**Sfxn4 Sideroflexin-4 in Mus musculus**

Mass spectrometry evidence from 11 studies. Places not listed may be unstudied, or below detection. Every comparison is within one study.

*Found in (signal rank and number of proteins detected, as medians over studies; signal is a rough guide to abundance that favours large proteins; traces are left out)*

retina: rank 3200 of 7300 (1 study)
brain: rank 4500 of 8500 (4 studies, 2800 to 5800)
striatum: rank 5000 of 8800 (1 study)
dorsal root ganglion: rank 4900 of 7600 (2 studies, 3500 to 6200)
primary neurons: rank 5500 of 9200 (1 study)
thalamus: rank 5900 of 8800 (1 study)

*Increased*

postnatal day 15 vs day 10 [oocytes isolated from mouse ovaries]: 5.9× (n=6)

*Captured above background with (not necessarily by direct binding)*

PSD95 intrabody-TurboID vs control TurboID, AppNL-G-F mice, 6 months [biotinylated proteins captured from hippocampal CA1 pyramidal neurons of mice]: 2.7× (n=4)